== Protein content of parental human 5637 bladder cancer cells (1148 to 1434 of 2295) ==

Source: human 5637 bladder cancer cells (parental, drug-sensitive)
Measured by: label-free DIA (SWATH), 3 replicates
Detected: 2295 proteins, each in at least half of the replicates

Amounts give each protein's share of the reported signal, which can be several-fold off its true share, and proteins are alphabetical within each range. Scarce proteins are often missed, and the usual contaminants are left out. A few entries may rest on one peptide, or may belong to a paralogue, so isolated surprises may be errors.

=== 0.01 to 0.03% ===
gene_name,protein_name
AAGAB,Alpha- and gamma-adaptin-binding protein p34
AAMP,Angio-associated migratory cell protein
ABCF3,ATP-binding cassette sub-family F member 3
ACAA1,"3-ketoacyl-CoA thiolase, peroxisomal"
ACIN1,Apoptotic chromatin condensation inducer in the nucleus
ACTR1B,Beta-centractin
ACTR2,Actin-related protein 2
ADISSP,Adipose-secreted signaling protein
ADRM1,Proteasomal ubiquitin receptor ADRM1
AIMP1,Aminoacyl tRNA synthase complex-interacting multifunctional protein 1
AKT1S1,Proline-rich AKT1 substrate 1
ALDH16A1,Aldehyde dehydrogenase family 16 member A1
ALDH18A1,Delta-1-pyrroline-5-carboxylate synthase
ANXA6,Annexin A6
AP1B1,AP-1 complex subunit beta-1
AP3D1,AP-3 complex subunit delta-1
APEX1,DNA repair nuclease/redox regulator APEX1
API5,Apoptosis inhibitor 5
ARF4,ADP-ribosylation factor 4
ARF5,ADP-ribosylation factor 5
ARHGAP17,Rho GTPase-activating protein 17
ARPC3,Actin-related protein 2/3 complex subunit 3
ATOX1,Copper transport protein ATOX1
BAG2,BAG family molecular chaperone regulator 2
BAG3,BAG family molecular chaperone regulator 3
BAIAP2,BAR/IMD domain-containing adapter protein 2
BCAM,Basal cell adhesion molecule
BCLAF1,Bcl-2-associated transcription factor 1
BPNT1,"3'(2'),5'-bisphosphate nucleotidase 1"
CAP1,Adenylyl cyclase-associated protein 1
CAPZA2,F-actin-capping protein subunit alpha-2
CAT,Catalase
CAV1,Caveolin-1
CCDC50,Coiled-coil domain-containing protein 50
CCDC9,Coiled-coil domain-containing protein 9
CD276,CD276 antigen
CD58,Lymphocyte function-associated antigen 3
CD9,CD9 antigen
CDK5RAP3,CDK5 regulatory subunit-associated protein 3
CEBPZ,CCAAT/enhancer-binding protein zeta
CLINT1,Clathrin interactor 1
CLTB,Clathrin light chain B
CMPK1,UMP-CMP kinase
CNBP,CCHC-type zinc finger nucleic acid binding protein
CNN3,Calponin-3
CNPY2,Protein canopy homolog 2
COG2,Conserved oligomeric Golgi complex subunit 2
COL4A1,Collagen alpha-1(IV) chain
COL6A3,Collagen alpha-3(VI) chain
COL7A1,Collagen alpha-1(VII) chain
COPG2,Coatomer subunit gamma-2
COPS2,COP9 signalosome complex subunit 2
COPS5,COP9 signalosome complex subunit 5
CORO1A,Coronin-1A
COX6B1,Cytochrome c oxidase subunit 6B1
CPNE3,Copine-3
CPSF6,Cleavage and polyadenylation specificity factor subunit 6
CST3,Cystatin-C
CSTF1,Cleavage stimulation factor subunit 1
DDX20,Probable ATP-dependent RNA helicase DDX20
DDX23,Probable ATP-dependent RNA helicase DDX23
DDX42,ATP-dependent RNA helicase DDX42
DDX56,Probable ATP-dependent RNA helicase DDX56
DHPS,Deoxyhypusine synthase
DIP2B,Disco-interacting protein 2 homolog B
DLG1,Disks large homolog 1
DNAJB4,DnaJ homolog subfamily B member 4
DUSP3,Dual specificity protein phosphatase 3
DYNC1H1,Cytoplasmic dynein 1 heavy chain 1
DYNC1I2,Cytoplasmic dynein 1 intermediate chain 2
DYNC1LI1,Cytoplasmic dynein 1 light intermediate chain 1
EDC4,Enhancer of mRNA-decapping protein 4
EFEMP1,EGF-containing fibulin-like extracellular matrix protein 1
EIF2AK2,"Interferon-induced, double-stranded RNA-activated protein kinase"
EIF4G1,Eukaryotic translation initiation factor 4 gamma 1
EIF5B,Eukaryotic translation initiation factor 5B
EIPR1,EARP and GARP complex-interacting protein 1
ENO2,Gamma-enolase
EPS8L2,Epidermal growth factor receptor kinase substrate 8-like protein 2
ERP44,Endoplasmic reticulum resident protein 44
EXOC1,Exocyst complex component 1
EXOSC9,Exosome complex component RRP45
FBLN1,Fibulin-1
FIS1,Mitochondrial fission 1 protein
FN1,Fibronectin
FOXK1,Forkhead box protein K1
FTSJ3,pre-rRNA 2'-O-ribose RNA methyltransferase FTSJ3
FXR1,RNA-binding protein FXR1
GALNT2,Polypeptide N-acetylgalactosaminyltransferase 2
GCN1,Stalled ribosome sensor GCN1
GDAP2,Ganglioside-induced differentiation-associated protein 2
GNL1,Guanine nucleotide-binding protein-like 1
GOLGA2,Golgin subfamily A member 2
GRHPR,Glyoxylate reductase/hydroxypyruvate reductase
GRPEL1,"GrpE protein homolog 1, mitochondrial"
GSR,"Glutathione reductase, mitochondrial"
GTF2F2,General transcription factor IIF subunit 2
GTPBP4,GTP-binding protein 4
HADHA,"Trifunctional enzyme subunit alpha, mitochondrial"
HAT1,Histone acetyltransferase type B catalytic subunit
HSD17B4,Peroxisomal multifunctional enzyme type 2
HSPBP1,Hsp70-binding protein 1
HTRA1,Serine protease HTRA1
IARS1,"Isoleucine--tRNA ligase, cytoplasmic"
IDE,Insulin-degrading enzyme
IDH1,Isocitrate dehydrogenase [NADP] cytoplasmic
IDH2,"Isocitrate dehydrogenase [NADP], mitochondrial"
IGF2R,Cation-independent mannose-6-phosphate receptor
IPO4,Importin-4
ISOC1,Isochorismatase domain-containing protein 1
ITGA6,Integrin alpha-6
IVL,Involucrin
JUNB,Transcription factor JunB
KARS1,Lysine--tRNA ligase
KEAP1,Kelch-like ECH-associated protein 1
KIF5B,Kinesin-1 heavy chain
KLC2,Kinesin light chain 2
KPNA4,Importin subunit alpha-3
KPNA6,Importin subunit alpha-7
LAMTOR1,Ragulator complex protein LAMTOR1
LAP3,Cytosol aminopeptidase
LGALS3,Galectin-3
LIG3,DNA ligase 3
LPP,Lipoma-preferred partner
LRBA,Lipopolysaccharide-responsive and beige-like anchor protein
LRPAP1,Alpha-2-macroglobulin receptor-associated protein
LRPPRC,"Leucine-rich PPR motif-containing protein, mitochondrial"
LRRC47,Leucine-rich repeat-containing protein 47
LRRC59,Leucine-rich repeat-containing protein 59
LSM8,U6 snRNA-associated Sm-like protein LSm8
LTA4H,Leukotriene A-4 hydrolase
MACF1,"Microtubule-actin cross-linking factor 1, isoforms 1/2/3/4/5"
MAP4,Microtubule-associated protein 4
MARS1,"Methionine--tRNA ligase, cytoplasmic"
MEMO1,Protein MEMO1
MESD,LRP chaperone MESD
MIEN1,Migration and invasion enhancer 1
MMP1,Interstitial collagenase
MPHOSPH10,U3 small nucleolar ribonucleoprotein protein MPP10
MRE11,Double-strand break repair protein MRE11
MRPL19,Large ribosomal subunit protein bL19m
MSH2,DNA mismatch repair protein Msh2
MTAP,S-methyl-5'-thioadenosine phosphorylase
MYH14,Myosin-14
MYO1B,Unconventional myosin-Ib
NAE1,NEDD8-activating enzyme E1 regulatory subunit
NAGK,N-acetyl-D-glucosamine kinase
NAPA,Alpha-soluble NSF attachment protein
NCAPH,Condensin complex subunit 2
NCKAP1,Nck-associated protein 1
NCOA5,Nuclear receptor coactivator 5
NDUFV2,"NADH dehydrogenase [ubiquinone] flavoprotein 2, mitochondrial"
NECAP1,Adaptin ear-binding coat-associated protein 1
NHP2,H/ACA ribonucleoprotein complex subunit 2
NOP2,28S rRNA (cytosine(4447)-C(5))-methyltransferase
NPC2,NPC intracellular cholesterol transporter 2
NPLOC4,Nuclear protein localization protein 4 homolog
NSF,Vesicle-fusing ATPase
NT5DC1,5'-nucleotidase domain-containing protein 1
NUDT1,Oxidized purine nucleoside triphosphate hydrolase
NUP93,Nuclear pore complex protein Nup93
NUP98,Nuclear pore complex protein Nup98-Nup96
OGA,Protein O-GlcNAcase
OTUB1,Ubiquitin thioesterase OTUB1
OXSR1,Serine/threonine-protein kinase OSR1
PAK1,Serine/threonine-protein kinase PAK 1
PBDC1,Protein PBDC1
PDCD6IP,Programmed cell death 6-interacting protein
PDCL3,Phosducin-like protein 3
PDE6D,"Retinal rod rhodopsin-sensitive cGMP 3',5'-cyclic phosphodiesterase subunit delta"
PDLIM5,PDZ and LIM domain protein 5
PDLIM7,PDZ and LIM domain protein 7
PFAS,Phosphoribosylformylglycinamidine synthase
PFDN4,Prefoldin subunit 4
PFKP,"ATP-dependent 6-phosphofructokinase, platelet type"
PGAM5,"Serine/threonine-protein phosphatase PGAM5, mitochondrial"
PGP,Glycerol-3-phosphate phosphatase
PIH1D1,PIH1 domain-containing protein 1
PLIN3,Perilipin-3
PLOD2,"Procollagen-lysine,2-oxoglutarate 5-dioxygenase 2"
PLS3,Plastin-3
POGLUT2,Protein O-glucosyltransferase 2
POLA2,DNA polymerase alpha subunit B
PPP1R12A,Protein phosphatase 1 regulatory subunit 12A
PRKDC,DNA-dependent protein kinase catalytic subunit
PRPF3,U4/U6 small nuclear ribonucleoprotein Prp3
PRPSAP2,Phosphoribosyl pyrophosphate synthase-associated protein 2
PSAT1,Phosphoserine aminotransferase
PSMB1,Proteasome subunit beta type-1
PSMB2,Proteasome subunit beta type-2
PSMB8,Proteasome subunit beta type-8
PSMC5,26S proteasome regulatory subunit 8
PSMD10,26S proteasome non-ATPase regulatory subunit 10
PSMD11,26S proteasome non-ATPase regulatory subunit 11
PSMD2,26S proteasome non-ATPase regulatory subunit 2
PSME2,Proteasome activator complex subunit 2
PSME3IP1,PSME3-interacting protein
PSMF1,Proteasome inhibitor PI31 subunit
PSPH,Phosphoserine phosphatase
PTGFRN,Prostaglandin F2 receptor negative regulator
PTK2,Focal adhesion kinase 1
PYM1,Partner of Y14 and mago
RAB5A,Ras-related protein Rab-5A
RABGGTA,Geranylgeranyl transferase type-2 subunit alpha
RAD50,DNA repair protein RAD50
RAVER1,Ribonucleoprotein PTB-binding 1
RBBP7,Histone-binding protein RBBP7
RBM17,Splicing factor 45
RBM42,RNA-binding protein 42
RHEB,GTP-binding protein Rheb
RIDA,2-iminobutanoate/2-iminopropanoate deaminase
RNF40,E3 ubiquitin-protein ligase BRE1B
RNPEP,Aminopeptidase B
RO60,RNA-binding protein RO60
RPA2,Replication protein A 32 kDa subunit
RPIA,Ribose-5-phosphate isomerase
RPL13,Large ribosomal subunit protein eL13
RPN1,Dolichyl-diphosphooligosaccharide--protein glycosyltransferase subunit 1
RPRD2,Regulation of nuclear pre-mRNA domain-containing protein 2
RPS29,Small ribosomal subunit protein uS14
RRP15,RRP15-like protein
RRP1B,Ribosomal RNA processing protein 1 homolog B
SART1,U4/U6.U5 tri-snRNP-associated protein 1
SCCPDH,Saccharopine dehydrogenase-like oxidoreductase
SEC23A,Protein transport protein Sec23A
SEPHS1,"Selenide, water dikinase 1"
SEPTIN7,Septin-7
SF3A1,Splicing factor 3A subunit 1
SF3B6,Splicing factor 3B subunit 6
SFXN1,Sideroflexin-1
SH3GLB1,Endophilin-B1
SH3PXD2B,SH3 and PX domain-containing protein 2B
SLC25A24,Mitochondrial adenyl nucleotide antiporter SLC25A24
SMARCD2,SWI/SNF-related matrix-associated actin-dependent regulator of chromatin subfamily D member 2
SMC4,Structural maintenance of chromosomes protein 4
SMU1,WD40 repeat-containing protein SMU1
SNAP23,Synaptosomal-associated protein 23
SNAPIN,SNARE-associated protein Snapin
SNCA,Alpha-synuclein
SNRNP200,U5 small nuclear ribonucleoprotein 200 kDa helicase
SNX27,Sorting nexin-27
SORL1,Sortilin-related receptor
SRP54,Signal recognition particle subunit SRP54
SRP68,Signal recognition particle subunit SRP68
SRRM1,Serine/arginine repetitive matrix protein 1
SRXN1,Sulfiredoxin-1
SSU72,RNA polymerase II subunit A C-terminal domain phosphatase SSU72
STAT5B,Signal transducer and activator of transcription 5B
STK4,Serine/threonine-protein kinase 4
STRAP,Serine-threonine kinase receptor-associated protein
STRN3,Striatin-3
STUB1,E3 ubiquitin-protein ligase CHIP
SUGT1,Protein SGT1 homolog
TBCD,Tubulin-specific chaperone D
TCEA1,Transcription elongation factor A protein 1
TES,Testin
TFCP2,Alpha-globin transcription factor CP2
TFRC,Transferrin receptor protein 1
THOC3,THO complex subunit 3
TIMM8B,Mitochondrial import inner membrane translocase subunit Tim8 B
TJP1,Tight junction protein 1
TJP2,Tight junction protein 2
TM9SF2,Transmembrane 9 superfamily member 2
TMOD3,Tropomodulin-3
TNPO3,Transportin-3
TNS3,Tensin-3
TP63,Tumor protein 63
TPP2,Tripeptidyl-peptidase 2
TPX2,Targeting protein for Xklp2
TRAPPC4,Trafficking protein particle complex subunit 4
TRIM22,E3 ubiquitin-protein ligase TRIM22
TSG101,Tumor susceptibility gene 101 protein
TSNAX,Translin-associated protein X
TYMS,Thymidylate synthase
UCK2,Uridine-cytidine kinase 2
UFD1,Ubiquitin recognition factor in ER-associated degradation protein 1
UGT1A6,UDP-glucuronosyltransferase 1A6
USO1,General vesicular transport factor p115
USP14,Ubiquitin carboxyl-terminal hydrolase 14
VCPIP1,Deubiquitinating protein VCPIP1
VPS28,Vacuolar protein sorting-associated protein 28 homolog
WDR43,WD repeat-containing protein 43
XPC,DNA repair protein complementing XP-C cells
XRCC1,DNA repair protein XRCC1
XRN2,5'-3' exoribonuclease 2
ZC3HAV1,Zinc finger CCCH-type antiviral protein 1
ZMYND8,MYND-type zinc finger-containing chromatin reader ZMYND8